## Danio rerio csrp1a, Cysteine and glycine-rich protein 1 [Q6NZV4]

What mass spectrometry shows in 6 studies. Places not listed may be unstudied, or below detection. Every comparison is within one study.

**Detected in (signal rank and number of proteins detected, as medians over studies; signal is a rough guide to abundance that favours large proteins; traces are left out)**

- PAC2 cells	no. 620 of 6400 (1 study)
- embryo	no. 1000 of 3800 (1 study)
- eye	no. 1100 of 2700 (1 study)
- atrium	no. 1800 of 5300 (1 study)
- ventricle	no. 1800 of 5000 (1 study)
- larval trunk	no. 2000 of 5700 (1 study)
- sperm	no. 2600 of 4700 (1 study)